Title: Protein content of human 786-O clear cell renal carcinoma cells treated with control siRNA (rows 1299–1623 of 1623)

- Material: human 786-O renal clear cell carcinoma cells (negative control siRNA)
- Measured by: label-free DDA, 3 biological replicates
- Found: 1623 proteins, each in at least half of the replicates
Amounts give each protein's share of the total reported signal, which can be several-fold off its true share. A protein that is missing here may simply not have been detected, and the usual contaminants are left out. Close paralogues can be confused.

GFUS: 27 ppm; NDUFV2: 27 ppm, seen in 2 of 3; SEPTIN10: 27 ppm, seen in 2 of 3; PARP4: 27 ppm; HLA-B: 27 ppm; EMG1: 27 ppm, seen in 2 of 3; NT5C2: 27 ppm; PAAF1: 27 ppm; ARFGAP1: 27 ppm, seen in 2 of 3; RTCA: 27 ppm.
DBN1: 27 ppm, seen in 2 of 3; ADRM1: 27 ppm; ZNF326: 27 ppm, seen in 2 of 3; GSPT1: 26 ppm, seen in 2 of 3; TBCD: 26 ppm; PREP: 26 ppm, seen in 2 of 3; GALNT2: 26 ppm; EIF3J: 26 ppm, seen in 2 of 3; IDH3A: 26 ppm; RPRD1B: 26 ppm.
ECI2: 26 ppm; RGPD4: 26 ppm; PYCR1: 26 ppm, seen in 2 of 3; RPL35: 26 ppm, seen in 2 of 3; DNAJA3: 26 ppm, seen in 2 of 3; PSMB8: 26 ppm, seen in 2 of 3; SERPINB1: 26 ppm; SH3GLB1: 26 ppm, seen in 2 of 3; CNP: 26 ppm, seen in 2 of 3; TBCE: 26 ppm.
PPP5C: 26 ppm; GNA13: 26 ppm; SEPTIN11: 26 ppm, seen in 2 of 3; LMAN2: 25 ppm, seen in 2 of 3; PDCD10: 25 ppm; ECHDC1: 25 ppm, seen in 2 of 3; OXCT1: 25 ppm, seen in 2 of 3; LBR: 25 ppm, seen in 2 of 3; NDE1: 25 ppm; ATG3: 25 ppm.
FAHD2A: 25 ppm; MRPL4: 24 ppm; TPBG: 24 ppm; MBOAT7: 24 ppm, seen in 2 of 3; ELAC2: 24 ppm, seen in 2 of 3; CRIP2: 24 ppm, seen in 2 of 3; EIF4E: 24 ppm, seen in 2 of 3; SETD3: 24 ppm; HAUS6: 24 ppm, seen in 2 of 3; MKI67: 24 ppm, seen in 2 of 3.
NUP88: 24 ppm; RCC2: 24 ppm, seen in 2 of 3; COASY: 24 ppm; USO1: 24 ppm; GRB2: 24 ppm, seen in 2 of 3; TMED7: 24 ppm, seen in 2 of 3; GNPNAT1: 24 ppm, seen in 2 of 3; MRPL11: 24 ppm; NCSTN: 23 ppm, seen in 2 of 3; HSP90AA2P: 23 ppm, seen in 2 of 3.
LRRC40: 23 ppm; CARM1: 23 ppm; EHD2: 23 ppm, seen in 2 of 3; CLINT1: 23 ppm, seen in 2 of 3; DDX46: 23 ppm, seen in 2 of 3; SNX2: 23 ppm, seen in 2 of 3; APBB1IP: 23 ppm; H2AC20: 23 ppm; M6PR: 23 ppm, seen in 2 of 3; CPSF7: 23 ppm.
DDX47: 23 ppm; COPS6: 22 ppm, seen in 2 of 3; PTK2: 22 ppm; POMP: 22 ppm; UFL1: 22 ppm, seen in 2 of 3; NAA50: 22 ppm, seen in 2 of 3; FUBP3: 22 ppm, seen in 2 of 3; MPDU1: 22 ppm, seen in 2 of 3; LARP1: 21 ppm; LPXN: 21 ppm.
PDXDC2P: 21 ppm; PACSIN2: 21 ppm, seen in 2 of 3; SNX6: 21 ppm, seen in 2 of 3; ATL3: 21 ppm, seen in 2 of 3; RAB1A: 21 ppm, seen in 2 of 3; OXSR1: 21 ppm, seen in 2 of 3; STAT3: 21 ppm; SPATS2L: 21 ppm, seen in 2 of 3; HEXA: 21 ppm; DDTL: 20 ppm, seen in 2 of 3.
MYG1: 20 ppm; SMNDC1: 20 ppm; DDX27: 20 ppm; ABCF2: 20 ppm, seen in 2 of 3; OGA: 20 ppm, seen in 2 of 3; SFXN3: 20 ppm, seen in 2 of 3; DDX3Y: 20 ppm, seen in 2 of 3; RGPD2: 20 ppm, seen in 2 of 3; NUDT1: 20 ppm; LGALS3: 20 ppm, seen in 2 of 3.
HEATR1: 20 ppm; DFFA: 20 ppm; DNAJC11: 20 ppm; NUCB1: 20 ppm; SPTLC2: 20 ppm, seen in 2 of 3; OTUD6B: 20 ppm, seen in 2 of 3; CASP8: 20 ppm, seen in 2 of 3; TWF1: 20 ppm, seen in 2 of 3; NFU1: 19 ppm; NADK2: 19 ppm.
CTSA: 19 ppm, seen in 2 of 3; GIPC1: 19 ppm, seen in 2 of 3; BYSL: 19 ppm; NAGK: 19 ppm; JAK1: 19 ppm; UCK2: 19 ppm, seen in 2 of 3; TUBB4A: 19 ppm, seen in 2 of 3; FMR1: 19 ppm, seen in 2 of 3; UBE3C: 19 ppm; IK: 19 ppm.
PIP4K2A: 19 ppm; SAFB: 19 ppm; USP47: 19 ppm, seen in 2 of 3; ADAM10: 19 ppm, seen in 2 of 3; CARS1: 18 ppm; STK25: 18 ppm; A0A2R8YFL4 (Tubulin-specific chaperone E): 18 ppm, seen in 2 of 3; MRPL37: 18 ppm, seen in 2 of 3; WDR11: 18 ppm; FAF2: 18 ppm, seen in 2 of 3.
RCOR1: 18 ppm; TPP2: 18 ppm, seen in 2 of 3; ASNS: 18 ppm; NUP35: 18 ppm, seen in 2 of 3; DDX39A: 18 ppm, seen in 2 of 3; FTO: 18 ppm; SEC24D: 18 ppm, seen in 2 of 3; NUDT9: 18 ppm, seen in 2 of 3; SYNCRIP: 18 ppm, seen in 2 of 3; RGPD5: 18 ppm, seen in 2 of 3.
NDUFV1: 18 ppm; NT5DC2: 18 ppm, seen in 2 of 3; PPA2: 18 ppm, seen in 2 of 3; PGP: 17 ppm; PNPT1: 17 ppm, seen in 2 of 3; A0A3B3IU31 (Deoxyhypusine synthase): 17 ppm, seen in 2 of 3; NUP160: 17 ppm, seen in 2 of 3; DNAJB6: 17 ppm, seen in 2 of 3; PELP1: 17 ppm, seen in 2 of 3; PALS2: 17 ppm.
IFT25: 17 ppm, seen in 2 of 3; RAB8A: 17 ppm; PAFAH1B1: 17 ppm, seen in 2 of 3; NDUFB9: 17 ppm, seen in 2 of 3; CAMK2D: 16 ppm, seen in 2 of 3; KIF4A: 16 ppm, seen in 2 of 3; DCK: 16 ppm, seen in 2 of 3; MOV10: 16 ppm; MYO6: 16 ppm, seen in 2 of 3; A0A3B3ISG8 (NADH dehydrogenase [ubiquinone] 1 alpha subcomplex subunit 9, mitochondrial): 16 ppm, seen in 2 of 3.
DDX23: 16 ppm; NCBP1: 16 ppm, seen in 2 of 3; NAE1: 16 ppm; SACM1L: 16 ppm; TRIP12: 16 ppm; ISOC1: 16 ppm, seen in 2 of 3; POLD1: 16 ppm, seen in 2 of 3; GAL3ST1: 16 ppm; PRPSAP2: 16 ppm, seen in 2 of 3; DNAJB4: 16 ppm, seen in 2 of 3.
DDX50: 16 ppm; POP1: 15 ppm, seen in 2 of 3; AP2A2: 15 ppm, seen in 2 of 3; USP39: 15 ppm; UBE2S: 15 ppm, seen in 2 of 3; PAK3: 15 ppm, seen in 2 of 3; PAPOLB: 15 ppm, seen in 2 of 3; DNAJB11: 15 ppm, seen in 2 of 3; ABHD11: 15 ppm, seen in 2 of 3; SRPRB: 15 ppm.
SCRIB: 15 ppm; MRPS7: 15 ppm, seen in 2 of 3; SLC1A4: 14 ppm, seen in 2 of 3; GMPPA: 14 ppm, seen in 2 of 3; GPS1: 14 ppm; MRPL19: 14 ppm, seen in 2 of 3; RECQL: 14 ppm; NUP54: 14 ppm, seen in 2 of 3; NOL11: 14 ppm, seen in 2 of 3; PARD3: 13 ppm, seen in 2 of 3.
APOBEC3D: 13 ppm, seen in 2 of 3; AKAP12: 13 ppm, seen in 2 of 3; MALT1: 13 ppm; WASHC5: 13 ppm; KIF2C: 13 ppm, seen in 2 of 3; CUL4B: 13 ppm, seen in 2 of 3; EXOSC9: 13 ppm, seen in 2 of 3; HRAS: 13 ppm, seen in 2 of 3; IRGQ: 13 ppm; TBL1XR1: 13 ppm, seen in 2 of 3.
METAP2: 13 ppm, seen in 2 of 3; MRPL17: 13 ppm, seen in 2 of 3; RAB32: 13 ppm, seen in 2 of 3; GIGYF2: 13 ppm, seen in 2 of 3; USP9Y: 12 ppm; SPAG9: 12 ppm, seen in 2 of 3; YKT6: 12 ppm, seen in 2 of 3; ERGIC1: 12 ppm, seen in 2 of 3; NSDHL: 12 ppm, seen in 2 of 3; ANP32CP: 12 ppm, seen in 2 of 3.
SMCHD1: 12 ppm; KDM1A: 12 ppm; OAS3: 12 ppm, seen in 2 of 3; AATF: 12 ppm, seen in 2 of 3; TLN2: 12 ppm; RAD21: 12 ppm, seen in 2 of 3; NLN: 12 ppm; P3H3: 12 ppm, seen in 2 of 3; NCKAP1: 12 ppm, seen in 2 of 3; GBA1: 11 ppm, seen in 2 of 3.
THOP1: 11 ppm, seen in 2 of 3; ACSL4: 11 ppm, seen in 2 of 3; MDC1: 11 ppm, seen in 2 of 3; PTCD3: 11 ppm, seen in 2 of 3; OGT: 11 ppm; NEFL: 11 ppm, seen in 2 of 3; FTSJ3: 11 ppm; MRPL15: 11 ppm, seen in 2 of 3; CLPTM1L: 11 ppm, seen in 2 of 3; POLR2E: 11 ppm, seen in 2 of 3.
AP3D1: 11 ppm; CAT: 11 ppm, seen in 2 of 3; DNAJC10: 11 ppm, seen in 2 of 3; AFG2B: 11 ppm; SEC23IP: 10 ppm, seen in 2 of 3; NDUFA5: 10 ppm, seen in 2 of 3; EXOSC2: 10 ppm, seen in 2 of 3; UACA: 10 ppm; AK3: 10 ppm, seen in 2 of 3; ACSL1: 10 ppm.
PTGES2: 10 ppm, seen in 2 of 3; NUP107: 10 ppm, seen in 2 of 3; QSOX2: 10 ppm, seen in 2 of 3; LUC7L3: 10 ppm, seen in 2 of 3; TCOF1: 10 ppm, seen in 2 of 3; STAU2: 10 ppm; EXOSC6: 10 ppm, seen in 2 of 3; MAN2A1: 9.8 ppm, seen in 2 of 3; SEC23B: 9.8 ppm; TRIO: 9.8 ppm.
DNAJC13: 9.7 ppm, seen in 2 of 3; IFIT1: 9.7 ppm, seen in 2 of 3; WDR77: 9.7 ppm, seen in 2 of 3; HGS: 9.7 ppm, seen in 2 of 3; HTRA2: 9.7 ppm, seen in 2 of 3; TBC1D2: 9.6 ppm, seen in 2 of 3; PTPRJ: 9.5 ppm, seen in 2 of 3; PWP2: 9.5 ppm, seen in 2 of 3; OPA1: 9.5 ppm, seen in 2 of 3; MLEC: 9.4 ppm, seen in 2 of 3.
MAP1S: 9.4 ppm, seen in 2 of 3; CAMK2A: 9.4 ppm, seen in 2 of 3; ACY1: 9.4 ppm, seen in 2 of 3; IFI35: 9.3 ppm, seen in 2 of 3; ABCC1: 9.3 ppm, seen in 2 of 3; HBS1L: 9.2 ppm, seen in 2 of 3; VAPB: 9.2 ppm, seen in 2 of 3; VPS4A: 8.9 ppm; SMARCE1: 8.5 ppm, seen in 2 of 3; PRPF6: 8.5 ppm, seen in 2 of 3.
PSMD9: 8.5 ppm, seen in 2 of 3; ATG7: 8.4 ppm, seen in 2 of 3; SH3BP4: 8.3 ppm, seen in 2 of 3; NDUFA2: 8.3 ppm, seen in 2 of 3; PCNP: 8.3 ppm, seen in 2 of 3; SIL1: 8.2 ppm; SRR: 8.1 ppm, seen in 2 of 3; AKT1S1: 7.7 ppm, seen in 2 of 3; THUMPD1: 7.7 ppm, seen in 2 of 3; NUP98: 7.6 ppm, seen in 2 of 3.
E7EWF7 (Uncharacterized protein): 7.5 ppm, seen in 2 of 3; P3H2: 7.4 ppm, seen in 2 of 3; GEMIN5: 7.3 ppm, seen in 2 of 3; PGAM5: 7.2 ppm, seen in 2 of 3; NDUFA4: 7.2 ppm, seen in 2 of 3; RAP2B: 7.1 ppm, seen in 2 of 3; COMMD3: 7.1 ppm, seen in 2 of 3; STRN4: 7 ppm, seen in 2 of 3; CARS2: 7 ppm, seen in 2 of 3; ATP6V1H: 7 ppm, seen in 2 of 3.
LIMA1: 6.9 ppm, seen in 2 of 3; CPSF6: 6.9 ppm, seen in 2 of 3; RRM1: 6.9 ppm, seen in 2 of 3; AKR1C3: 6.8 ppm, seen in 2 of 3; DKC1: 6.6 ppm, seen in 2 of 3; THUMPD3: 6.5 ppm, seen in 2 of 3; SAFB2: 6.5 ppm, seen in 2 of 3; CPSF1: 6.3 ppm; ALDH16A1: 5.9 ppm, seen in 2 of 3; PRKACB: 5.8 ppm, seen in 2 of 3.
RELCH: 5.8 ppm, seen in 2 of 3; TMEM214: 5.8 ppm, seen in 2 of 3; RAB12: 5.6 ppm, seen in 2 of 3; POLR2A: 5.5 ppm, seen in 2 of 3; PDCD11: 5.3 ppm; TOP2B: 5.3 ppm, seen in 2 of 3; BAIAP2: 5.2 ppm, seen in 2 of 3; ATL2: 5.2 ppm, seen in 2 of 3; RAB8B: 5.2 ppm, seen in 2 of 3; POLR2B: 5.1 ppm, seen in 2 of 3.
XPNPEP3: 5.1 ppm, seen in 2 of 3; PARVB: 5.1 ppm, seen in 2 of 3; ACTG2: 4.9 ppm, seen in 2 of 3; ACTC1: 4.9 ppm, seen in 2 of 3; UBXN6: 4.8 ppm, seen in 2 of 3; ATP2B1: 4.8 ppm, seen in 2 of 3; APOO: 4.6 ppm, seen in 2 of 3; EIF4A2: 4.5 ppm, seen in 2 of 3; KIF4B: 4.2 ppm, seen in 2 of 3; EIF2B5: 4.1 ppm, seen in 2 of 3.
PAM16: 4.1 ppm, seen in 2 of 3; TCAF1: 3.8 ppm, seen in 2 of 3; PFKM: 3.7 ppm, seen in 2 of 3; NCAPD3: 2.3 ppm, seen in 2 of 3; HPS6: 2.2 ppm, seen in 2 of 3.